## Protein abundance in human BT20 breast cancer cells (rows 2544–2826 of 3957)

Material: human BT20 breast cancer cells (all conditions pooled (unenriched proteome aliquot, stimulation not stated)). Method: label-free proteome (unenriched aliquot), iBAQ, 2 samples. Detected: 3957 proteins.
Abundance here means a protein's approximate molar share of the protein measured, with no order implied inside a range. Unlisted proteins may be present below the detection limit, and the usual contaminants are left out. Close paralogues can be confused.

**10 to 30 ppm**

  ABCB10
  ABCD1
  ACAD8
  ACADSB
  ACOT1/ACOT2
  ACOT13
  ACOX3
  ACTA1/ACTC1/ACTG2/…
  AGO2/AGO3/AGO1
  AGR3
  ALG10B/ALG10
  ALG5
  ALG6
  ANKMY2
  ANO10
  ARHGAP17
  ASMTL
  ATP2A3
  B4GALT7
  BAG3
  BAG5
  BCAM
  BICD2
  BPNT2
  BYSL
  CAB39L
  CASP2
  CASP7
  CCS
  CDH3
  CERS5
  CIAO1
  CIAO2B
  CLCC1
  CNOT11
  CNOT8
  CORO7
  CTR9
  CUL1
  CYP20A1
  DCAF7
  DCAKD
  DDR1
  DDX42
  DHRS1
  DHX36
  DIS3
  DLGAP5
  DNAJC19
  DNAJC21
  DRG2
  DSN1
  DUS2
  EIF2B3
  EIF2B4
  ELF3/EHF
  ELP3
  EML4
  ENPP1
  ERAP1
  EXOC5
  EXOSC10
  EXOSC9
  FABP5
  FADD
  FLOT1
  FLOT2
  FMR1
  FNTB
  FUCA2
  GAK
  GBP1
  GGPS1
  GID8
  GIGYF2
  GLA
  GOLGA3
  GPD1L
  GPN1
  GRK2
  GSTM2
  HECTD3
  HSF1
  HSP90AB4P
  IKBIP
  IL18
  INPP4B
  INTS13
  ISG15
  ITGB4
  ITPK1
  ITPR3
  IWS1
  KMO
  KYNU
  LARS2
  LAS1L
  LEO1
  LGALS8
  LRRC1
  LRRC40
  MAPK9
  MED20
  MED4
  METAP1
  MFGE8
  MINK1
  MOCS3
  MPP7
  MRPL10
  MRPL45
  MTREX
  MYO9B
  NAF1
  NAXD
  NBN
  NCAM2
  NDUFAF2
  NEK9
  NFKB1
  NHLRC2
  NIFK
  NNT
  NUB1
  NUDCD3
  NUMA1
  NUP205
  NUSAP1
  OAS3
  OGFOD1
  PAF1
  PARD3
  PDCD4
  PDCL
  PDE12
  PDLIM2
  PDS5A
  PDS5B
  PFKFB2
  PHAX
  PIGK
  PKN1
  PLCG1
  PLRG1
  POLR2E
  PPAT
  PPIF
  PPP1R13B
  PPP2R5E
  PPP4R1
  PPP6R3
  PRC1
  PRKCI
  PROM2
  PRSS8
  PTGR3
  PTPN23
  PXN
  QTRT1
  RANBP10
  RAP1GDS1
  RAVER1
  RBM26
  RCOR1
  RELA
  RGS10
  RNASET2
  RNF20
  RSL1D1
  RUFY1
  SAAL1
  SCAF4
  SCRN2
  SCYL2
  SDF2L1
  SIL1
  SIRT3
  SKIC2
  SLC1A4
  SLC27A4
  SLC35B2
  SLC35E1
  SLC44A2
  SLC4A1AP
  SMARCE1
  SMPD4
  SNAP23
  SNU13
  SNX24
  SORD
  SORL1
  SPATS2L
  ST14
  STRIP1
  SUN2
  SUPV3L1
  TAF9B/TAF9
  TAP2
  TARS2
  TBC1D24
  TBCD
  THRAP3
  TIMM10
  TMEM63A
  TMEM65
  TMEM87A
  TMX4
  TNFAIP2
  TRIM2
  TRMT6
  TRNT1
  TUBB2A/TUBB2B
  TUBB6
  UBAP2
  UBE2O
  UBE3C
  UBR4
  UPF2
  USP47
  VAC14
  VIPAS39
  VMA12
  VPS33A
  WASL
  WNK1
  XIAP
  YIPF6
  YY1
  ZDHHC13
  ZFR

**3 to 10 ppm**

  ACACA
  ADPRS
  ALKBH5
  ANK3
  BLOC1S1
  CCNY
  CD2BP2
  CDK7
  CDKN2AIP
  CLPB
  DCP1A
  DDX27
  DHX16
  EDC3
  ERC1/ERC2
  FBXO7
  FDXR
  FKBP5
  GAPVD1
  GCC1
  GNL3
  GPALPP1
  GPSM2
  GTF2E1
  GTPBP1
  HCCS
  IK
  IMPDH1
  INTS11
  LAD1
  LRRFIP2
  LRSAM1
  MINPP1
  MRPS18B
  NFKB2
  OSBPL11
  PAK1
  PALS2
  PCYT1A
  PI4K2A
  PKP2
  POLD2
  PPOX
  PPP4R2
  PTPN12
  RANBP9
  ROCK2
  SLC27A1
  SRRM2
  TAOK2
  TDRD12
  TRAPPC5
  WDR48